At1g07040 2-oxoadipate dioxygenase/decarboxylase, chloroplastic in Arabidopsis thaliana

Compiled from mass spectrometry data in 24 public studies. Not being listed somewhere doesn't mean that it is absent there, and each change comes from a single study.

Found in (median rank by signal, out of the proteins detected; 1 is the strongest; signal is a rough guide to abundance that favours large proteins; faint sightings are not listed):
dry seed; no. 640 of 2800 (1 study)
seed; no. 640 of 1400 (3 studies, 570 to 1100)
cell suspension culture; no. 1600 of 4800 (1 study)
root; no. 2100 of 7100 (4 studies, 1600 to 4900)
leaf epidermis; no. 1600 of 3700 (1 study)
leaf epidermis (Arabidopsis thaliana with Fusarium graminearum); no. 1700 of 3600 (1 study)
leaf; no. 1600 of 3200 (2 studies, 1400 to 1800)
whole plant; no. 2200 of 4900 (3 studies, 1800 to 3900)
seedling; no. 2800 of 5700 (6 studies, 1900 to 3300)
shoot; no. 3100 of 6100 (2 studies, 2600 to 3500)

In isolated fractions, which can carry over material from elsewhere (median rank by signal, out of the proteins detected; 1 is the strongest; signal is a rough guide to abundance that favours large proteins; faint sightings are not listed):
seed, monosomes; no. 1400 of 6300 (1 study)
seed, polysomes; no. 1500 of 6400 (1 study)

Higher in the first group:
leaves of 28-day-old Arabidopsis thaliana plants; pNHP1 line vs wild type: 2× (n=3)
leaves of 28-day-old Arabidopsis thaliana plants; pNHP2 line vs wild type: 2.1× (n=3)
seeds of Arabidopsis thaliana accession Cvi-0 vs seeds of Arabidopsis thaliana accession Col-0; Cvi-0 vs Col-0, imbibed seeds, monosomal fraction: 4.3× (n=3)
seeds of Arabidopsis thaliana accession Cvi-0 vs seeds of Arabidopsis thaliana accession Col-0; Cvi-0 vs Col-0, imbibed seeds, polysomal fraction: 3.8× (n=3)
seedlings of Arabidopsis thaliana Col-0; 150 mM NaCl for 2 days vs untreated, in Col-0: 1.6× (n=3)
whole Arabidopsis thaliana plants; var1-1 mutant vs wild type, under cold stress at 12 °C: 2.6× (n=3)
Arabidopsis thaliana cell suspension cultures; light-grown vs dark-grown: 1.7× (n=4)
Arabidopsis thaliana Col-0 plants; carbon starvation vs control with carbon: 6.3× (n=4)
Arabidopsis thaliana plants; carbon starvation vs control with carbon, in atg5 knockout: 8.3× (n=4)
Arabidopsis thaliana plants; nitrogen starvation vs control with nitrogen, in atg5 knockout: 1.6× (n=4)
Arabidopsis thaliana plants; carbon starvation vs control with carbon, in atg7 knockout: 12× (n=4); this study has 2 more such comparisons

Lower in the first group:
seeds of Arabidopsis thaliana Col-0; 72 h vs 48 h after imbibition: 2.4× (n=3)
seeds of Arabidopsis thaliana accession Col-0; imbibed (48 h) vs after-ripened seeds, monosomal fraction: 3.8× (n=3)
seeds of Arabidopsis thaliana accession Col-0; imbibed (48 h) vs freshly harvested seeds, polysomal fraction: 3.3× (n=3)
whole seedlings of Arabidopsis thaliana Col-0 grown 3 days in the dark; 72 h white light vs 0 h (etiolated): 2.9× (n=3)
whole seedlings of Arabidopsis thaliana Col-0 grown 3 days in the dark; 96 h white light vs 0 h (etiolated): 3.5× (n=3)

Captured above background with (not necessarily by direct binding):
streptavidin pull-downs of mitochondria from Arabidopsis thaliana root cell cultures; MTF BirA mitochondrial pull-down vs wild-type control pull-down: 2.4× (n=3)
mRACE affinity purifications from Arabidopsis thaliana root cultures; mRACE pull-down of MTF-labelled mitochondria vs wild-type negative control, root cultures: 3× (n=3)